Inactive serine protease scarface (scaf), Drosophila melanogaster

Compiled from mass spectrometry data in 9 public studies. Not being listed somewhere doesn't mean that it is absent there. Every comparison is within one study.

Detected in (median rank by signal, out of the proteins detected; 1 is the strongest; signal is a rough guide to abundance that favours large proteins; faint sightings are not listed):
female reproductive tract	no. 240 of 1700 (1 study)
prepupa	no. 1900 of 6900 (1 study)
head	no. 2200 of 5800 (2 studies, 180 to 4200)
S2R+ cells	no. 2100 of 4200 (1 study)
larva	no. 3000 of 5100 (2 studies, 2500 to 3500)

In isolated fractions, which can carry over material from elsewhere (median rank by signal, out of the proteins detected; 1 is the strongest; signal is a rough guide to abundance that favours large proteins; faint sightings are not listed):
S2 cells, lipid droplets	no. 1000 of 4100 (1 study)

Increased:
heads of adult Drosophila melanogaster; lgl mutant vs wild type, at 18 h: 2.1-fold (n=3)
whole third instar Drosophila melanogaster larvae; POLγ exonuclease-deficient mtDNA mutator vs tamas wild-type control: 3.7-fold (n=4)
wing imaginal discs of third-instar larvae of Drosophila melanogaster; RpS3 heterozygous mutant vs wild type: 2.7-fold (n=3)

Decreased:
Drosophila S2R+ cells; Fl(2)d knockdown vs lacZ control knockdown: 2.9-fold (n=4)
Drosophila S2R+ cells; Virilizer knockdown vs lacZ control knockdown: 2.1-fold (n=4)
wing imaginal discs of third-instar larvae of Drosophila melanogaster; additional heterozygous Xrp1 M2-73 mutation vs RpS3 heterozygous mutant alone: 2.4-fold (n=3)